## Neurobeachin-like 1 (Nbeal1) in Rattus norvegicus [F1M6V0]

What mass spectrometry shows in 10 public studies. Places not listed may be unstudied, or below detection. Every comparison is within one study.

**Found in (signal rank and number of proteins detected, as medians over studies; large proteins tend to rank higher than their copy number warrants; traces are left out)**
neurointermediate lobe of pituitary — rank 2000 of 7400 (2 studies, 1700 to 2200)
cultured neuronal cells — rank 3000 of 6300 (1 study)
heart — rank 3200 of 6700 (1 study)
hippocampus — rank 2600 of 4000 (1 study)
liver — rank 2700 of 4100 (1 study)
kidney — rank 3800 of 7600 (2 studies, 3300 to 4300)
left atrium — rank 3800 of 5600 (1 study)
right atrium — rank 3900 of 5700 (1 study)

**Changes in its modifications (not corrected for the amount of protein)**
S1403 phosphorylation (F1M6V0): aripiprazole vs untreated — differentiated rat L6 myotubes — 2.3-fold higher (n=4)